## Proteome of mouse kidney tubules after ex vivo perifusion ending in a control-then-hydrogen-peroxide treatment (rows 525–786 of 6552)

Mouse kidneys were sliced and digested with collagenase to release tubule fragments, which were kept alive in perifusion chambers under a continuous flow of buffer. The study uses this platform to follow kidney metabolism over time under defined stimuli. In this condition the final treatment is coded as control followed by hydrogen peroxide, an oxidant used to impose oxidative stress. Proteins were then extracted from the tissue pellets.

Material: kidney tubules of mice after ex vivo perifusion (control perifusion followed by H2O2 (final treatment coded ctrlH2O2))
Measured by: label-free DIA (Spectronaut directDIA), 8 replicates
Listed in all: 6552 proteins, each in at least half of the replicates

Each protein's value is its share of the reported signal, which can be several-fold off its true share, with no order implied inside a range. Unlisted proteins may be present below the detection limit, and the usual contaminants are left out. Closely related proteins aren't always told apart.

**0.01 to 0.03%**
Arylacetamide deacetylase (Aadac) [Q99PG0]
Broad substrate specificity ATP-binding cassette transporter ABCG2 (Abcg2) [Q7TMS5]
Putative protein-lysine deacylase ABHD14B (Abhd14b) [Q8VCR7]
3-ketoacyl-CoA thiolase A, peroxisomal (Acaa1a) [Q921H8]
ATP-citrate synthase (Acly) [Q91V92]
Acyl-coenzyme A amino acid N-acyltransferase 2 (Acnat2) [Q8BGG9]
Peroxisomal succinyl-coenzyme A thioesterase (Acot4) [Q8BWN8]
Acyl-coenzyme A thioesterase 9, mitochondrial (Acot9) [Q9R0X4]
Malonate--CoA ligase ACSF3, mitochondrial (Acsf3) [Q3URE1]
Beta-centractin (Actr1b) [Q8R5C5]
Actin-related protein 2 (Actr2) [P61161]
Actin-related protein 3 (Actr3) [Q99JY9]
Aminoacylase-1 (Acy1) [Q99JW2]
Alpha-adducin (Add1) [Q9QYC0]
Mitochondrial inner membrane m-AAA protease component AFG3L2 (Afg3l2) [Q8JZQ2]
Alkyldihydroxyacetonephosphate synthase, peroxisomal (Agps) [Q8C0I1]
Aldo-keto reductase family 1, member B10 (Akr1b10) [G5E895]
Albumin (Alb) [P07724]
Mitochondrial 10-formyltetrahydrofolate dehydrogenase (Aldh1l2) [Q8K009]
Aldehyde dehydrogenase family 3 member A2 (Aldh3a2) [P47740]
Alkaline phosphatase, tissue-nonspecific isozyme (Alpl) [P09242]
Anaphase-promoting complex subunit 4 (Anapc4) [Q91W96]
Ankyrin-3 (Ank3) [G5E8K5]
Annexin A2 (Anxa2) [P07356]
Annexin A6 (Anxa6) [P14824]
Annexin A7 (Anxa7) [Q07076]
AP-1 complex subunit gamma-1 (Ap1g1) [P22892]
AP-2 complex subunit mu (Ap2m1) [P84091]
Adipocyte plasma membrane-associated protein (Apmap) [Q9D7N9]
MICOS complex subunit Mic26 (Apoo) [Q9DCZ4]
Arfaptin-2 (Arfip2) [Q8K221]
Rho GDP-dissociation inhibitor 1 (Arhgdia) [Q99PT1]
ADP-ribosylation factor-like protein 8B (Arl8b) [Q9CQW2]
Actin-related protein 2/3 complex subunit 1A (Arpc1a) [Q9R0Q6]
Actin-related protein 2/3 complex subunit 4 (Arpc4) [P59999]
ATPase family AAA domain-containing protein 3A (Atad3a) [Q925I1]
V-type proton ATPase subunit d 1 (Atp6v0d1) [P51863]
Methylglutaconyl-CoA hydratase, mitochondrial (Auh) [Q9JLZ3]
B-cell receptor-associated protein 31 (Bcap31) [Q61335]
2-oxoisovalerate dehydrogenase subunit alpha, mitochondrial (Bckdha) [P50136]
Bcl-2-like protein 13 (Bcl2l13) [P59017]
D-beta-hydroxybutyrate dehydrogenase, mitochondrial (Bdh1) [Q80XN0]
Biliverdin reductase A (Blvra) [Q9CY64]
3'(2'),5'-bisphosphate nucleotidase 1 (Bpnt1) [Q9Z0S1]
Transcription factor BTF3 homolog 4 (Btf3l4) [Q9CQH7]
Adenylyl cyclase-associated protein 1 (Cap1) [P40124]
F-actin-capping protein subunit alpha-2 (Capza2) [P47754]
Caspase-7 (Casp7) [P97864]
3-oxoacyl-[acyl-carrier-protein] reductase (Cbr4) [Q91VT4]
T-complex protein 1 subunit beta (Cct2) [P80314]
T-complex protein 1 subunit delta (Cct4) [P80315]
T-complex protein 1 subunit epsilon (Cct5) [P80316]
T-complex protein 1 subunit zeta (Cct6a) [P80317]
T-complex protein 1 subunit theta (Cct8) [P42932]
Platelet glycoprotein 4 (Cd36) [Q08857]
Cytidine deaminase (Cda) [P56389]
Cell division control protein 42 homolog (Cdc42) [P60766]
Cadherin-related family member 5 (Cdhr5) [Q8VHF2]
Acylcarnitine hydrolase (Ces2c) [Q91WG0]
Cholinephosphotransferase 1 (Chpt1) [Q8C025]
Clathrin interactor 1 (Clint1) [Q99KN9]
Citramalyl-CoA lyase, mitochondrial (Clybl) [Q8R4N0]
Carboxymethylenebutenolidase homolog (Cmbl) [Q8R1G2]
UMP-CMP kinase (Cmpk1) [Q9DBP5]
Calponin-3 (Cnn3) [Q9DAW9]
Cytochrome c oxidase assembly factor 3 homolog, mitochondrial (Coa3) [Q9D2R6]
Collagen alpha-2(IV) chain (Col4a2) [P08122]
Collagen alpha-1(VI) chain (Col6a1) [Q04857]
Collagen alpha-2(VI) chain (Col6a2) [Q02788]
Catechol O-methyltransferase (Comt) [O88587]
Coatomer subunit alpha (Copa) [Q8CIE6]
Coenzyme Q10A (Coq10a) [A0A1W2P7J1]
Cytochrome c oxidase subunit 6A1, mitochondrial (Cox6a1) [P43024]
Carnitine O-palmitoyltransferase 2, mitochondrial (Cpt2) [P52825]
Cysteine sulfinic acid decarboxylase (Csad) [Q9DBE0]
Cystathionine gamma-lyase (Cth) [Q8VCN5]
Catenin alpha-1 (Ctnna1) [P26231]
Cathepsin Z (Ctsz) [Q9WUU7]
Cytochrome P450 2E1 (Cyp2e1) [Q05421]
Cytochrome P450 2J5 (Cyp2j5) [O54749]
Aspartate--tRNA ligase, cytoplasmic (Dars1) [Q922B2]
ATP-dependent RNA helicase DDX1 (Ddx1) [Q91VR5]
Probable ATP-dependent RNA helicase DDX17 (Ddx17) [Q501J6]
Spliceosome RNA helicase Ddx39b (Ddx39b) [Q9Z1N5]
Dihydrofolate reductase (Dhfr) [P00375]
Dehydrogenase/reductase SDR family member 1 (Dhrs1) [Q99L04]
Dipeptidase 1 (Dpep1) [P31428]
Dipeptidyl peptidase 4 (Dpp4) [P28843]
Destrin (Dstn) [Q9R0P5]
Enoyl-CoA delta isomerase 2 (Eci2) [Q9WUR2]
Enoyl-CoA delta isomerase 3, peroxisomal (Eci3) [Q78JN3]
EH domain-containing protein 1 (Ehd1) [Q9WVK4]
EH domain-containing protein 4 (Ehd4) [Q9EQP2]
Eukaryotic initiation factor 4A-I (Eif4a1) [P60843]
Eukaryotic translation initiation factor 4 gamma 1 (Eif4g1) [Q6NZJ6]
Band 4.1-like protein 3 (Epb41l3) [Q9WV92]
Erlin-2 (Erlin2) [Q8BFZ9]
Protein FAM210A (Fam210a) [Q8BGY7]
Protein FAM234A (Fam234a) [Q8C0Z1]
Ferrochelatase, mitochondrial (Fech) [P22315]
Peptidyl-prolyl cis-trans isomerase FKBP1A (Fkbp1a) [P26883]
Glutamate carboxypeptidase 2 (Folh1) [O35409]
Folate receptor alpha (Folr1) [P35846]
Ferritin heavy chain (Fth1) [P09528]
Ferritin light chain 1 (Ftl1) [P29391]
FUN14 domain-containing protein 2 (Fundc2) [Q9D6K8]
RNA-binding protein FUS (Fus) [P56959]
Glutamate--cysteine ligase regulatory subunit (Gclm) [O09172]
Elongation factor G, mitochondrial (Gfm1) [Q8K0D5]
Lactoylglutathione lyase (Glo1) [Q9CPU0]
Solute carrier family 35 member A4 (Gm58354) [A0AAQ4VMW9]
Glucosamine-6-phosphate deaminase 1 (Gnpda1) [O88958]
Glycerol-3-phosphate dehydrogenase, mitochondrial (Gpd2) [Q64521]
Phospholipid hydroperoxide glutathione peroxidase GPX4 (Gpx4) [O70325]
Glutathione S-transferase Mu 5 (Gstm5) [P48774]
Glutathione S-transferase theta-1 (Gstt1) [Q64471]
Glutathione S-transferase theta-2 (Gstt2) [Q61133]
Histone H1.5 (H1-5) [P43276]
2-Hydroxyacid oxidase 2 (Hao2) [Q9NYQ2]
Hepatoma-derived growth factor (Hdgf) [P51859]
Vigilin (Hdlbp) [Q8VDJ3]
3-hydroxyisobutyryl-CoA hydrolase, mitochondrial (Hibch) [Q8QZS1]
High mobility group protein B1 (Hmgb1) [P63158]
Heterogeneous nuclear ribonucleoprotein A3 (Hnrnpa3) [Q8BG05]
Heterogeneous nuclear ribonucleoprotein D0 (Hnrnpd) [Q60668]
Heterogeneous nuclear ribonucleoprotein U-like protein 2 (Hnrnpul2) [Q00PI9]
3 beta-hydroxysteroid dehydrogenase/Delta 5-->4-isomerase type 3 (Hsd3b3) [P26150]
NADPH-dependent 3-keto-steroid reductase Hsd3b4 (Hsd3b4) [Q61767]
Isoleucine--tRNA ligase, mitochondrial (Iars2) [Q8BIJ6]
Scaffold protein ILK (Ilk) [O55222]
Isochorismatase domain-containing protein 1 (Isoc1) [Q91V64]
Integrin alpha-6 (Itga6) [Q61739]
Ketohexokinase (Khk) [P97328]
Kynurenine 3-monooxygenase (Kmo) [Q91WN4]
L-2-hydroxyglutarate dehydrogenase, mitochondrial (L2hgdh) [Q91YP0]
Serine beta-lactamase-like protein LACTB, mitochondrial (Lactb) [Q9EP89]
Laminin subunit alpha-5 (Lama5) [Q61001]
Laminin subunit beta-1 (Lamb1) [P02469]
Laminin subunit beta-2 (Lamb2) [Q61292]
Lysosome-associated membrane glycoprotein 1 (Lamp1) [P11438]
Probable leucine--tRNA ligase, mitochondrial (Lars2) [Q8VDC0]
Mitochondrial proton/calcium exchanger protein (Letm1) [Q9Z2I0]
Vesicular integral-membrane protein VIP36 (Lman2) [Q9DBH5]
Lon protease homolog, mitochondrial (Lonp1) [Q8CGK3]
Lipoma-preferred partner homolog (Lpp) [Q8BFW7]
Lysophospholipase-like protein 1 (Lyplal1) [Q3UFF7]
LYR motif-containing protein 4 (Lyrm4) [Q8K215]
Dolichyl-diphosphooligosaccharide--protein glycosyltransferase subunit MAGT1 (Magt1) [Q9CQY5]
Mitogen-activated protein kinase kinase kinase 5 (Map3k5) [O35099]
Enoyl-[acyl-carrier-protein] reductase, mitochondrial (Mecr) [Q9DCS3]
MICOS complex subunit MIC13 (Micos13) [Q8R404]
Malectin (Mlec) [Q6ZQI3]
55 kDa erythrocyte membrane protein (Mpp1) [P70290]
3-mercaptopyruvate sulfurtransferase (Mpst) [Q99J99]
Large ribosomal subunit protein bL12m (Mrpl12) [Q9DB15]
Large ribosomal subunit protein bL9m (Mrpl9) [Q99N94]
Small ribosomal subunit protein uS5m (Mrps5) [Q99N87]
Moesin (Msn) [P26041]
Mitochondrial carrier homolog 2 (Mtch2) [Q791V5]
Metaxin-1 (Mtx1) [P47802]
Metaxin-2 (Mtx2) [O88441]
Myosin regulatory light chain 12B (Myl12b) [Q3THE2]
Myosin light polypeptide 6 (Myl6) [Q60605]
Unconventional myosin-Ic (Myo1c) [Q9WTI7]
N-acetyltransferase 8 (Nat8) [Q9JIY7]
NAD(P)H-hydrate epimerase (Naxe) [Q8K4Z3]
F-box only protein 50 (Nccrp1) [G3X9C2]
Nucleolin (Ncl) [P09405]
BOS complex subunit NCLN (Ncln) [Q8VCM8]
NADH dehydrogenase [ubiquinone] 1 alpha subcomplex subunit 8 (Ndufa8) [Q9DCJ5]
Complex I intermediate-associated protein 30, mitochondrial (Ndufaf1) [Q9CWX2]
NADH dehydrogenase [ubiquinone] 1 beta subcomplex subunit 9 (Ndufb9) [Q9CQJ8]
NADH dehydrogenase [ubiquinone] iron-sulfur protein 4, mitochondrial (Ndufs4) [Q9CXZ1]
NADH dehydrogenase [ubiquinone] iron-sulfur protein 6, mitochondrial (Ndufs6) [P52503]
Cysteine desulfurase (Nfs1) [Q9Z1J3]
Nidogen-1 (Nid1) [P10493]
Protein NipSnap homolog 2 (Nipsnap2) [O55126]
Omega-amidase NIT2 (Nit2) [Q9JHW2]
Nucleoside diphosphate kinase A (Nme1) [P15532]
Nucleoside diphosphate kinase 3 (Nme3) [Q9WV85]
N-acetylneuraminate lyase (Npl) [Q9DCJ9]
Vesicle-fusing ATPase (Nsf) [P46460]
OCIA domain-containing protein 1 (Ociad1) [Q9CRD0]
Polyadenylate-binding protein 1 (Pabpc1) [P29341]
Bifunctional phosphoribosylaminoimidazole carboxylase/phosphoribosylaminoimidazole succinocarboxamide synthetase (Paics) [Q9DCL9]
Poly(rC)-binding protein 2 (Pcbp2) [Q61990]
[Pyruvate dehydrogenase (acetyl-transferring)] kinase isozyme 2, mitochondrial (Pdk2) [Q9JK42]
Pyridoxal kinase (Pdxk) [Q8K183]
Peroxisomal membrane protein 11A (Pex11a) [Q9Z211]
Phosphoglycerate mutase 2 (Pgam2) [O70250]
6-phosphogluconolactonase (Pgls) [Q9CQ60]
Phosphoglucomutase-1 (Pgm1) [Q9D0F9]
Membrane-associated progesterone receptor component 1 (Pgrmc1) [O55022]
Phytanoyl-CoA dioxygenase, peroxisomal (Phyh) [O35386]
Presequence protease, mitochondrial (Pitrm1) [Q8K411]
Pyridoxal phosphate homeostasis protein (Plpbp) [Q9Z2Y8]
Thioredoxin-dependent peroxide reductase, mitochondrial (Prdx3) [P20108]
Proteasome subunit alpha type-1 (Psma1) [Q9R1P4]
Proteasome subunit alpha type-2 (Psma2) [P49722]
Proteasome subunit beta type-1 (Psmb1) [O09061]
Proteasome subunit beta type-6 (Psmb6) [Q60692]
26S proteasome non-ATPase regulatory subunit 11 (Psmd11) [Q8BG32]
Polypyrimidine tract-binding protein 1 (Ptbp1) [P17225]
Prostaglandin E synthase 2 (Ptges2) [Q8BWM0]
Prostaglandin reductase 2 (Ptgr2) [Q8VDQ1]
Prostaglandin reductase-3 (Ptgr3) [Q8BGC4]
Peroxisomal membrane protein 2 (Pxmp2) [P42925]
Ras-related protein Rab-14 (Rab14) [Q91V41]
Ras-related protein Rab-2A (Rab2a) [P53994]
Small ribosomal subunit protein RACK1 (Rack1) [P68040]
RNA-binding motif protein, X chromosome (Rbmx) [Q9WV02]
Large ribosomal subunit protein uL5 (Rpl11) [Q9CXW4]
Large ribosomal subunit protein uL13 (Rpl13a) [P19253]
Large ribosomal subunit protein eL14 (Rpl14) [Q9CR57]
Large ribosomal subunit protein eL21 (Rpl21) [O09167]
Large ribosomal subunit protein uL24 (Rpl26) [P61255]
Large ribosomal subunit protein eL29 (Rpl29) [P47915]
Large ribosomal subunit protein eL38 (Rpl38) [Q9JJI8]
Large ribosomal subunit protein uL6 (Rpl9) [P51410]
Large ribosomal subunit protein uL10 (Rplp0) [P14869]
Dolichyl-diphosphooligosaccharide--protein glycosyltransferase subunit 2 (Rpn2) [Q9DBG6]
Small ribosomal subunit protein eS12 (Rps12) [P63323]
Small ribosomal subunit protein uS15 (Rps13) [P62301]
Small ribosomal subunit protein uS10 (Rps20) [P60867]
Reticulon-3 (Rtn3) [Q9ES97]
NAD(P)H oxidoreductase RTN4IP1, mitochondrial (Rtn4ip1) [Q924D0]
Protein S100-G (S100g) [P97816]
Small COPII coat GTPase SAR1B (Sar1b) [Q9CQC9]
Selenocysteine lyase (Scly) [Q9JLI6]
Protein SCO1 homolog, mitochondrial (Sco1) [Q5SUC9]
Succinate dehydrogenase [ubiquinone] cytochrome b small subunit, mitochondrial (Sdhd) [Q9CXV1]
Epimerase family protein SDR39U1 (Sdr39u1) [Q5M8N4]
Selenide, water dikinase 2 (Sephs2) [P97364]
Sideroflexin-2 (Sfxn2) [Q925N2]
Solute carrier family 12 member 1 (Slc12a1) [P55014]
Solute carrier family 12 member 3 (Slc12a3) [P59158]
Sodium-dependent phosphate transport protein 2A (Slc34a1) [Q60825]
Amino acid transporter heavy chain SLC3A1 (Slc3a1) [Q91WV7]
Sodium-coupled monocarboxylate transporter 2 (Slc5a12) [Q49B93]
Large neutral amino acids transporter small subunit 2 (Slc7a8) [Q9QXW9]
Staphylococcal nuclease domain-containing protein 1 (Snd1) [Q78PY7]
Sorting nexin-6 (Snx6) [Q6P8X1]
Hsc70-interacting protein (St13) [Q99L47]
Sulfite oxidase, mitochondrial (Suox) [Q8R086]
T-complex protein 1 subunit alpha (Tcp1) [P11983]
Threonine synthase-like 2 (Thnsl2) [Q80W22]
Mitochondrial import inner membrane translocase subunit Tim8 B (Timm8b) [P62077]
Tubulo-interstitial nephritis antigen (Tinag) [Q9WUR0]
Talin-1 (Tln1) [P26039]
Mitochondrial import receptor subunit TOM70 (Tomm70) [Q9CZW5]
Tropomyosin alpha-4 chain (Tpm4) [Q6IRU2]
UDP-N-acetylhexosamine pyrophosphorylase-like protein 1 (Uap1l1) [Q3TW96]
Ubiquitin-like modifier-activating enzyme 1 (Uba1) [Q02053]
Ubiquitin-conjugating enzyme E2 variant 1 (Ube2v1) [Q9CZY3]
UDP-glucose 6-dehydrogenase (Ugdh) [O70475]
UTP--glucose-1-phosphate uridylyltransferase (Ugp2) [Q91ZJ5]
Cytochrome b-c1 complex subunit 6, mitochondrial (Uqcrh) [P99028]
Xaa-Pro aminopeptidase 1 (Xpnpep1) [Q6P1B1]
Xylulose kinase (Xylb) [Q3TNA1]
14-3-3 protein gamma (Ywhag) [P61982]
Zinc finger C2HC domain-containing protein 1A (Zc2hc1a) [Q8BJH1]
Zinc finger FYVE domain-containing protein (Zfyve9) [A2A8R0]